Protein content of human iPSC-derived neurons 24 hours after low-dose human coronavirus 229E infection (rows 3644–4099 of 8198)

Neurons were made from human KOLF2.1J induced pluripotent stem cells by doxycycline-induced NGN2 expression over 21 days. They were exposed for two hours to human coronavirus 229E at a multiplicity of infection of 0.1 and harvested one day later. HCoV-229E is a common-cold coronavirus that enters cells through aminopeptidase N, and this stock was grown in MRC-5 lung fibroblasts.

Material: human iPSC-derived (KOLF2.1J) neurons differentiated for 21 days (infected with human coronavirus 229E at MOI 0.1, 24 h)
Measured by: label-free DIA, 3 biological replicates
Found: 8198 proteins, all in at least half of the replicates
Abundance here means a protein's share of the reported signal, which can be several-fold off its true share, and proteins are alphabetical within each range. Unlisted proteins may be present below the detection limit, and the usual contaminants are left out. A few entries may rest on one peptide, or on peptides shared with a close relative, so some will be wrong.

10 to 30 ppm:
Aladin (AAAS); Angio-associated migratory cell protein (AAMP); Alpha/beta hydrolase domain-containing protein 17B (ABHD17B); Alpha/beta hydrolase domain-containing protein 17C (ABHD17C); 1-acylglycerol-3-phosphate O-acyltransferase ABHD5 (ABHD5); Arf-GAP with coiled-coil, ANK repeat and PH domain-containing protein 3 (ACAP3); Activin receptor type-1B (ACVR1B); Disintegrin and metalloproteinase domain-containing protein 22 (ADAM22); Disintegrin and metalloproteinase domain-containing protein 23 (ADAM23); ADP-dependent glucokinase (ADPGK); Arf-GAP with GTPase, ANK repeat and PH domain-containing protein 2 (AGAP2); Aldo-keto reductase family 1 member B15 (AKR1B15/AKR1B10); Alpha-ketoglutarate-dependent dioxygenase alkB homolog 4 (ALKBH4); RNA demethylase ALKBH5 (ALKBH5); E3 ubiquitin-protein ligase AMFR (AMFR); Anaphase-promoting complex subunit 1 (ANAPC1).
Serine/threonine-protein phosphatase 6 regulatory ankyrin repeat subunit B (ANKRD44/ANKRD28); AP-4 complex subunit epsilon-1 (AP4E1); AP-4 complex subunit sigma-1 (AP4S1); Apolipoprotein E (APOE); Arginine and glutamate-rich protein 1 (ARGLU1); Rho GTPase-activating protein 17 (ARHGAP17); Rho GTPase-activating protein 5 (ARHGAP5); Rho guanine nucleotide exchange factor 10-like protein (ARHGEF10L); E3 ubiquitin-protein ligase ARIH1 (ARIH1); ADP-ribosylation factor-like protein 6 (ARL6); Arsenite methyltransferase (AS3MT); Arginyl-tRNA--protein transferase 1 (ATE1); Autophagy protein 5 (ATG5); Autophagy-related protein 9A (ATG9A); Phospholipid-transporting ATPase IG (ATP11C); Potassium-transporting ATPase alpha chain 1 (ATP4A).
Ataxin-2 (ATXN2); Lipid droplet-regulating VLDL assembly factor AUP1 (AUP1); Small ribosomal subunit protein mS38 (AURKAIP1); Transcription regulator protein BACH2 (BACH2); B-cell receptor-associated protein 29 (BCAP29); BCAS3 microtubule associated cell migration factor (BCAS3); Dehydrogenase/reductase SDR family member 6 (BDH2); Protein bicaudal D homolog 1 (BICD1/BICD2); bMERB domain-containing protein 1 (BMERB1); BRCA1-associated protein (BRAP); Lys-63-specific deubiquitinase BRCC36 (BRCC3); Ribosome biogenesis protein BRX1 homolog (BRIX1); BRO1 domain-containing protein BROX (BROX); Mitochondrial protein C2orf69 (C2orf69); Carbonic anhydrase-related protein 11 (CA11); Voltage-dependent N-type calcium channel subunit alpha-1B (CACNA1B).
Voltage-dependent R-type calcium channel subunit alpha-1E (CACNA1E); Calpain-7 (CAPN7); Cerebellin-1 (CBLN1); Coiled-coil domain-containing protein 134 (CCDC134); Coiled-coil domain-containing protein 93 (CCDC93); Cyclin-Y-like protein 1 (CCNYL1); Copper chaperone for superoxide dismutase (CCS); Complement decay-accelerating factor (CD55); Parafibromin (CDC73); Cyclin-dependent kinase 12 (CDK12); CUGBP Elav-like family member 2 (CELF2); Cell surface hyaluronidase CEMIP2 (CEMIP2); Cell cycle exit and neuronal differentiation protein 1 (CEND1); Centrosomal protein of 170 kDa protein B (CEP170B); Chromodomain-helicase-DNA-binding protein 8 (CHD8); Calcineurin B homologous protein 1 (CHP1).
Neuronal acetylcholine receptor subunit alpha-4 (CHRNA4); Protein Churchill (CHURC1); Cap-specific mRNA (nucleoside-2'-O-)-methyltransferase 1 (CMTR1); CCR4-NOT transcription complex subunit 10 (CNOT10); CCR4-NOT transcription complex subunit 2 (CNOT2); CCR4-NOT transcription complex subunit 7 (CNOT7); Cochlin (COCH); Collagen alpha-1(VI) chain (COL6A1); COMM domain-containing protein 4 (COMMD4); Cytochrome c oxidase copper chaperone (COX17); Complexin-1 (CPLX1); Copine-7 (CPNE7); Cleavage and polyadenylation specificity factor subunit 4 (CPSF4); Casein kinase I isoform gamma-1 (CSNK1G1); CTD nuclear envelope phosphatase 1 (CTDNEP1); Catenin alpha-1 (CTNNA1).
RNA polymerase-associated protein CTR9 homolog (CTR9); Spliceosome-associated protein CWC27 homolog (CWC27); Cytochrome P450 4X1 (CYP4X1); D-2-hydroxyglutarate dehydrogenase, mitochondrial (D2HGDH); Dapper homolog 3 (DACT3); Diacylglycerol lipase-beta (DAGLB); DCN1-like protein 5 (DCUN1D5); DDRGK domain-containing protein 1 (DDRGK1); DENN domain-containing protein 10 (DENND10/DENND10P1); Derlin-2 (DERL2); Desumoylating isopeptidase 1 (DESI1); D-glutamate cyclase, mitochondrial (DGLUCY); Disks large homolog 5 (DLG5); ATP synthase subunit s, mitochondrial (DMAC2L); DnaJ homolog subfamily B member 2 (DNAJB2); DnaJ homolog subfamily B member 4 (DNAJB4).
DnaJ homolog subfamily C member 5 (DNAJC5); DNA (cytosine-5)-methyltransferase 1 (DNMT1); Aspartyl aminopeptidase (DNPEP); Zinc finger protein DPF3 (DPF3); Diphthine methyl ester synthase (DPH5); A-type potassium channel modulatory protein DPP6 (DPP6); Dipeptidyl peptidase 9 (DPP9); Dymeclin (DYM); Dysferlin (DYSF); Transcription factor COE3 (EBF3/EBF4/EBF1); Endothelin-converting enzyme-like 1 (ECEL1); Evolutionarily conserved signaling intermediate in Toll pathway, mitochondrial (ECSIT); Ephrin-A3 (EFNA3); Ephrin-B2 (EFNB2); Eukaryotic translation initiation factor 4E transporter (EIF4ENIF1); Endosome/lysosome-associated apoptosis and autophagy regulator family member 2 (ELAPOR2).
Elongator complex protein 2 (ELP2); Ephrin type-A receptor 4 (EPHA4); Electron transfer flavoprotein-ubiquinone oxidoreductase, mitochondrial (ETFDH); Exosome complex component RRP4 (EXOSC2); Exosome complex component RRP46 (EXOSC5); Exostosin-like 2 (EXTL2); Ezrin (EZR); Protein FAM114A2 (FAM114A2); F-box only protein 30 (FBXO30); F-box only protein 42 (FBXO42); F-box/SPRY domain-containing protein 1 (FBXO45); Tyrosine-protein kinase Fer (FER/FES); Peptidyl-prolyl cis-trans isomerase FKBP10 (FKBP10); Peptidyl-prolyl cis-trans isomerase FKBP5 (FKBP5); Peptidyl-prolyl cis-trans isomerase FKBP7 (FKBP7); FLYWCH-type zinc finger-containing protein 1 (FLYWCH1/FLYWCH2).
Focadhesin (FOCAD); FERM domain-containing protein 3 (FRMD3); FERM domain-containing protein 4A (FRMD4A); Galactocerebrosidase (GALC); N-acetylgalactosamine-6-sulfatase (GALNS); Grancalcin (GCA); Ganglioside-induced differentiation-associated protein 2 (GDAP2); Glial cell line-derived neurotrophic factor (GDNF); Gem-associated protein 4 (GEMIN4); Glycerol kinase (GK/GK3); Glucocorticoid-induced transcript 1 protein (GLCCI1); Guanine nucleotide-binding protein subunit beta-4 (GNB4); Dihydroxyacetone phosphate acyltransferase (GNPAT); Golgi-associated PDZ and coiled-coil motif-containing protein (GOPC); Glycerol-3-phosphate acyltransferase 4 (GPAT4); Neuronal membrane glycoprotein M6-b (GPM6B).
Protein GPR107 (GPR107); Golgi pH regulator A (GPR89A/GPR89B); G-protein coupled receptor-associated sorting protein 2 (GPRASP2); Glutamate receptor 4 (GRIA4); Glutamate receptor ionotropic, delta-1 (GRID1); Glutathione S-transferase kappa 1 (GSTK1); Transcription initiation factor IIB (GTF2B); General transcription factor 3C polypeptide 4 (GTF3C4); 5-taurinomethyluridine-[tRNA] synthase subunit GTPB3, mitochondrial (GTPBP3); HEAT repeat-containing protein 1 (HEATR1); E3 ubiquitin-protein ligase HECTD1 (HECTD1); E3 ubiquitin-protein ligase HECW2 (HECW2); E3 ubiquitin-protein ligase HERC2 (HERC2); Hypoxia-inducible factor 1-alpha inhibitor (HIF1AN); HLA class I histocompatibility antigen, alpha chain G (HLA-G); Hydroxymethylglutaryl-CoA lyase, mitochondrial (HMGCL).
High mobility group nucleosome-binding domain-containing protein 4 (HMGN4); Homer protein homolog 3 (HOMER3); Histone PARylation factor 1 (HPF1); HCLS1-binding protein 3 (HS1BP3); Insulin-like growth factor 1 receptor (IGF1R); Integrator complex subunit 3 (INTS3); Importin-8 (IPO8); Probable E3 ubiquitin-protein ligase IRF2BPL (IRF2BPL); Janus kinase and microtubule-interacting protein 2 (JAKMIP2); Kelch repeat and BTB domain-containing protein 2 (KBTBD2); Potassium voltage-gated channel subfamily A member 3 (KCNA3/KCNA5/KCNA2/…); UPF0606 protein KIAA1549 (KIAA1549); E3 SUMO-protein ligase KIAA1586 (KIAA1586); Kelch-like protein 22 (KLHL22); Laminin subunit gamma-1 (LAMC1); La-related protein 4B (LARP4B).
Galectin-8 (LGALS8); LIM domain kinase 1 (LIMK1); LIM and senescent cell antigen-like-containing domain protein 1 (LIMS1); Lipase maturation factor 2 (LMF2); Prelamin-A/C (LMNA); Serine/threonine-protein kinase LMTK3 (LMTK3); Leucine-rich repeat and fibronectin type III domain-containing protein 1 (LRFN1); Leucine-rich repeat-containing protein 20 (LRRC20); Volume-regulated anion channel subunit LRRC8C (LRRC8C); Mitogen-activated protein kinase kinase kinase 12 (MAP3K12); MAP7 domain-containing protein 2 (MAP7D2); Methionine--tRNA ligase, mitochondrial (MARS2); DNA replication licensing factor MCM2 (MCM2); Ribosome assembly protein METTL17, mitochondrial (METTL17); Methyltransferase-like 26 (METTL26); rRNA N(6)-adenosine-methyltransferase METTL5 (METTL5).
Mitofusin-1 (MFN1); Calcium uptake protein 1, mitochondrial (MICU1); Adenylyltransferase and sulfurtransferase MOCS3 (MOCS3); Motile sperm domain-containing protein 2 (MOSPD2); 55 kDa erythrocyte membrane protein (MPP1); Ras-related protein M-Ras (MRAS); Large ribosomal subunit protein uL10m (MRPL10); Large ribosomal subunit protein bL27m (MRPL27); Large ribosomal subunit protein mL43 (MRPL43); Large ribosomal subunit protein mL49 (MRPL49); Large ribosomal subunit protein mL53 (MRPL53); Small ribosomal subunit protein bS21m (MRPS21); Small ribosomal subunit protein uS3m (MRPS24); Small ribosomal subunit protein mS26 (MRPS26); Magnesium transporter MRS2 homolog, mitochondrial (MRS2); Methionine-R-sulfoxide reductase B2, mitochondrial (MSRB2).
ATP synthase F(0) complex subunit 8 (MT-ATP8); Cytochrome c oxidase subunit 3 (MT-CO3); NADH-ubiquinone oxidoreductase chain 6 (MT-ND6); Mitochondrial fission process protein 1 (MTFP1); Phosphatidylinositol-3,5-bisphosphate 3-phosphatase MTMR6 (MTMR6); Methionine synthase (MTR); Myeloid differentiation primary response protein MyD88 (MYD88); N-alpha-acetyltransferase 40 (NAA40); Nucleus accumbens-associated protein 1 (NACC1); Alpha-N-acetylglucosaminidase (NAGLU); Nucleosome assembly protein 1-like 5 (NAP1L5); Nicotinate phosphoribosyltransferase (NAPRT); Neurocan core protein (NCAN); NADH dehydrogenase [ubiquinone] 1 beta subcomplex subunit 11, mitochondrial (NDUFB11); NADH dehydrogenase [ubiquinone] 1 beta subcomplex subunit 8, mitochondrial (NDUFB8); NADH dehydrogenase [ubiquinone] flavoprotein 3, mitochondrial (NDUFV3).
Serine/threonine-protein kinase Nek1 (NEK1); Negative elongation factor A (NELFA); Negative elongation factor B (NELFB); NFU1 iron-sulfur cluster scaffold homolog, mitochondrial (NFU1); Protein Niban 2 (NIBAN2); MKI67 FHA domain-interacting nucleolar phosphoprotein (NIFK); Magnesium transporter NIPA1 (NIPA1); NF-kappa-B inhibitor-interacting Ras-like protein 1 (NKIRAS1); 60S ribosomal export protein NMD3 (NMD3); Putative nucleoside diphosphate kinase (NME2P1); Nucleolar complex protein 3 homolog (NOC3L); 28S rRNA (cytosine(4447)-C(5))-methyltransferase (NOP2); Nuclear receptor subfamily 2 group F member 6 (NR2F6); Neuronal vesicle trafficking-associated protein 1 (NSG1); NT-3 growth factor receptor (NTRK3/NTRK2); Nucleobindin-1 (NUCB1).
FMR1-interacting protein NUFIP2 (NUFIP2); Nuclear pore complex protein Nup153 (NUP153); Nucleoporin NUP188 (NUP188); Protein odr-4 homolog (ODR4); Protein OS-9 (OS9); Oxysterol-binding protein-related protein 2 (OSBPL2); tRNA N6-adenosine threonylcarbamoyltransferase, mitochondrial (OSGEPL1); Ubiquitin thioesterase otulin (OTULIN); RNA polymerase II-associated factor 1 homolog (PAF1); Protein PALS2 (PALS2); Mitochondrial import inner membrane translocase subunit TIM16 (PAM16); Poly(A) polymerase alpha (PAPOLA); Phenazine biosynthesis-like domain-containing protein (PBLD); Protein polybromo-1 (PBRM1); Protocadherin-10 (PCDH10); Protocadherin-7 (PCDH7).
Protein piccolo (PCLO); 3',5'-cyclic-AMP phosphodiesterase 4D (PDE4D); Myomegalin (PDE4DIP); PDZ domain-containing protein 8 (PDZD8); Peflin (PEF1); Retrotransposon-derived protein PEG10 (PEG10); E3 ubiquitin-protein ligase pellino homolog 2 (PELI2); Prefoldin subunit 5 (PFDN5); Prefoldin subunit 6 (PFDN6); PiggyBac transposable element-derived protein 5 (PGBD5); Phosphopentomutase (PGM2); Membrane-associated progesterone receptor component 2 (PGRMC2); PH-interacting protein (PHIP/BRWD1); Pleckstrin homology-like domain family B member 1 (PHLDB1); Phosphatidylinositol 3-kinase catalytic subunit type 3 (PIK3C3); Phosphatidylinositol 4,5-bisphosphate 3-kinase catalytic subunit delta isoform (PIK3CD).
Plexin-B2 (PLXNB2); Melanocyte protein PMEL (PMEL); Protein PML (PML); Patatin-like phospholipase domain-containing protein 4 (PNPLA4); Podocalyxin-like protein 2 (PODXL2); DNA-directed RNA polymerase II subunit RPB9 (POLR2I); Serine/threonine-protein phosphatase 1 regulatory subunit 10 (PPP1R10); Protein phosphatase 1 regulatory subunit 14B (PPP1R14B); Protein phosphatase 1 regulatory subunit 3F (PPP1R3F); Neurabin-1 (PPP1R9A); Serine/threonine-protein phosphatase 4 regulatory subunit 3A (PPP4R3A); Protein phosphatase PTC7 homolog (PPTC7); 5'-AMP-activated protein kinase subunit beta-2 (PRKAB2/PRKAB1); Serine/threonine-protein kinase D3 (PRKD3/PRKD2); Putative serine/threonine-protein kinase PRKY (PRKY/PRKX); Proline-rich protein 3 (PRR3).
Presenilin-2 (PSEN2); Proteasome activator complex subunit 1 (PSME1); Pleiotrophin (PTN); Peptidyl-tRNA hydrolase 2, mitochondrial (PTRH2); Putative peptidyl-tRNA hydrolase PTRHD1 (PTRHD1); Pumilio homolog 3 (PUM3); Periodic tryptophan protein 2 homolog (PWP2); Rab-like protein 3 (RABL3); Double-strand-break repair protein rad21 homolog (RAD21); Ran-binding protein 9 (RANBP9); Rap guanine nucleotide exchange factor 2 (RAPGEF2); Ras GTPase-activating protein nGAP (RASAL2); RB1-inducible coiled-coil protein 1 (RB1CC1); Retinoblastoma-binding protein 5 (RBBP5); Histone-binding protein RBBP7 (RBBP7); Ribokinase (RBKS).
Putative RNA-binding protein 15B (RBM15B); RNA-binding protein 6 (RBM6); RNA-binding motif, single-stranded-interacting protein 1 (RBMS1); REST corepressor 2 (RCOR2); Replication factor C subunit 4 (RFC4); Replication factor C subunit 5 (RFC5); RanBP2-like and GRIP domain-containing protein 3 (RGPD3/RGPD4); Regulator of G-protein signaling 10 (RGS10); Serine/threonine-protein kinase RIO3 (RIOK3); E3 ubiquitin-protein ligase RNF123 (RNF123); E3 ubiquitin-protein ligase RNF170 (RNF170); E3 ubiquitin-protein ligase BRE1A (RNF20); E3 ubiquitin-protein ligase RNF25 (RNF25); Reactive oxygen species modulator 1 (ROMO1); RNA polymerase II-associated protein 3 (RPAP3); Ribosomal protein uL30-like (RPL7L1).
Ribonuclease P protein subunit p40 (RPP40); Regulation of nuclear pre-mRNA domain-containing protein 2 (RPRD2); Small ribosomal subunit protein eS4, Y isoform 1 (RPS4Y1); Ribosomal RNA processing protein 1 homolog B (RRP1B); Remodeling and spacing factor 1 (RSF1); RNA polymerase-associated protein RTF1 homolog (RTF1); NAD(P)H oxidoreductase RTN4IP1, mitochondrial (RTN4IP1); Reticulon-4 receptor-like 2 (RTN4RL2); Sarcosine dehydrogenase, mitochondrial (SARDH); Sec1 family domain-containing protein 2 (SCFD2); Secretogranin-3 (SCG3); Selenocysteine lyase (SCLY); Protein SCO2 homolog, mitochondrial (SCO2); Protein sidekick-2 (SDK2); Nucleoporin SEH1 (SEH1L); Protein sel-1 homolog 1 (SEL1L).
Selenoprotein F (SELENOF); Semaphorin-4B (SEMA4B); Leukocyte elastase inhibitor (SERPINB1); Histone-lysine N-methyltransferase SETMAR (SETMAR); Seizure 6-like protein (SEZ6L); SH2 domain-containing protein 3C (SH2D3C); SH3 domain-containing kinase-binding protein 1 (SH3KBP1); SHC-transforming protein 4 (SHC4/SHC1); Paired amphipathic helix protein Sin3a (SIN3A); NAD-dependent protein deacylase sirtuin-5, mitochondrial (SIRT5); Solute carrier family 12 member 7 (SLC12A7); Monocarboxylate transporter 1 (SLC16A1); Neutral amino acid transporter B(0) (SLC1A5); Mitochondrial ornithine transporter 1 (SLC25A15); Peroxisomal membrane protein PMP34 (SLC25A17); Proton-coupled zinc antiporter SLC30A1 (SLC30A1).
Sodium-coupled neutral amino acid symporter 2 (SLC38A2); Solute carrier family 66 member 2 (SLC66A2); Sodium/hydrogen exchanger 7 (SLC9A7); SWI/SNF-related matrix-associated actin-dependent regulator of chromatin subfamily A member 1 (SMARCA1); SWI/SNF-related matrix-associated actin-dependent regulator of chromatin subfamily A containing DEAD/H box 1 (SMARCAD1); SWI/SNF-related matrix-associated actin-dependent regulator of chromatin subfamily D member 3 (SMARCD3); Serine/threonine-protein kinase SMG1 (SMG1); Nonsense-mediated mRNA decay factor SMG9 (SMG9); Sphingomyelin phosphodiesterase 4 (SMPD4); Syntaphilin (SNPH); Sorting nexin-11 (SNX11); Sorting nexin-5 (SNX5); Sorbin and SH3 domain-containing protein 1 (SORBS1); Sperm-associated antigen 7 (SPAG7); Sphingosine kinase 2 (SPHK2); Protein spinster homolog 1 (SPNS1).
SPRY domain-containing protein 7 (SPRYD7); Serine palmitoyltransferase 2 (SPTLC2); Splicing regulatory glutamine/lysine-rich protein 1 (SREK1); SRSF protein kinase 1 (SRPK1); RNA polymerase II subunit A C-terminal domain phosphatase SSU72 (SSU72); STAM-binding protein (STAMBP); START domain-containing protein 10 (STARD10); Signal transducer and activator of transcription 5B (STAT5B); Stonin-2 (STON2); Syntaxin-18 (STX18); Syntaxin-binding protein 5 (STXBP5); Transcription elongation factor SPT6 (SUPT6H); Sushi domain-containing protein 2 (SUSD2); Synemin (SYNM); Synaptotagmin-17 (SYT17); E3 ubiquitin-protein ligase synoviolin (SYVN1).
Phosphatidate cytidylyltransferase, mitochondrial (TAMM41); RISC-loading complex subunit TARBP2 (TARBP2); Deoxyribonuclease TATDN1 (TATDN1); Tax1-binding protein 3 (TAX1BP3); TBC1 domain family member 10A (TBC1D10A); TBC1 domain family member 4 (TBC1D4); TBC1 domain family member 7 (TBC1D7); Transducin beta-like protein 2 (TBL2); Transducin beta-like protein 3 (TBL3); Telomere length regulation protein TEL2 homolog (TELO2); Acyl-coenzyme A thioesterase THEM4 (THEM4); THO complex subunit 1 (THOC1); Transmembrane protein 121B (TMEM121B); Transmembrane protein 128 (TMEM128); Transmembrane protein 169 (TMEM169); Transmembrane protein 177 (TMEM177).
Transmembrane protein 184C (TMEM184C); Transmembrane protein 94 (TMEM94); Transmembrane protein 9B (TMEM9B/TMEM9); Protein O-mannosyl-transferase TMTC4 (TMTC4); Mitochondrial import receptor subunit TOM34 (TOMM34); Prosalusin (TOR2A); EKC/KEOPS complex subunit TP53RK (TP53RK); Tumor protein p63-regulated gene 1-like protein (TPRG1L); EKC/KEOPS complex subunit TPRKB (TPRKB); Trafficking protein particle complex subunit 12 (TRAPPC12); Trafficking protein particle complex subunit 14 (TRAPPC14); Trafficking protein particle complex subunit 8 (TRAPPC8); E3 ubiquitin-protein ligase TRIM32 (TRIM32); E3 ubiquitin-protein ligase TRIP12 (TRIP12); Telomerase RNA component interacting RNase (TRIR); Transient receptor potential cation channel subfamily V member 2 (TRPV2).
Transformation/transcription domain-associated protein (TRRAP); Tetratricopeptide repeat protein 19, mitochondrial (TTC19); Thymidylate synthase (TYMS); Ubiquitin-conjugating enzyme E2 D2 (UBE2D2); Ubiquitin-conjugating enzyme E2 E1 (UBE2E1); Ubiquitin-like protein 5 (UBL5); Ubiquitin domain-containing protein 2 (UBTD2); Uridine-cytidine kinase 1 (UCK1/UCK2); Uridine-cytidine kinase-like 1 (UCKL1); Ufm1-specific protease 2 (UFSP2); Ubiquinol-cytochrome c reductase complex assembly factor 2 (UQCC2); Cytochrome b-c1 complex subunit 7 (UQCRB); Ubiquitin carboxyl-terminal hydrolase 4 (USP4); Ubiquitin carboxyl-terminal hydrolase 48 (USP48); Versican core protein (VCAN); Vezatin (VEZT).
Vacuolar ATPase assembly protein VMA12 (VMA12); Vacuole membrane protein 1 (VMP1); Vesicle transport through interaction with t-SNAREs homolog 1B (VTI1B); WAS protein family homolog 2 (WASH2P/WASH3P/WASHC1); WASH complex subunit 2A (WASHC2A/WASHC2C); pre-mRNA 3' end processing protein WDR33 (WDR33); WD repeat-containing protein 36 (WDR36); WD repeat domain phosphoinositide-interacting protein 3 (WDR45B); WD repeat-containing protein 54 (WDR54); Serine/threonine-protein kinase WNK1 (WNK1); Pre-mRNA-splicing factor SYF1 (XAB2); XK-related protein 4 (XKR4); Endoribonuclease YbeY (YBEY); Protein YIPF3 (YIPF3); Protein YIPF4 (YIPF4); Zinc finger C3HC-type protein 1 (ZC3HC1).
Palmitoyltransferase ZDHHC17 (ZDHHC17); AN1-type zinc finger protein 1 (ZFAND1); Zinc finger MIZ domain-containing protein 1 (ZMIZ1); Zinc finger MYM-type protein 2 (ZMYM2); Zinc finger MYM-type protein 3 (ZMYM3); MYND-type zinc finger-containing chromatin reader ZMYND8 (ZMYND8); Zinc finger protein 706 (ZNF706); Zinc-regulated GTPase metalloprotein activator 1C (ZNG1C/ZNG1F/ZNG1A/…).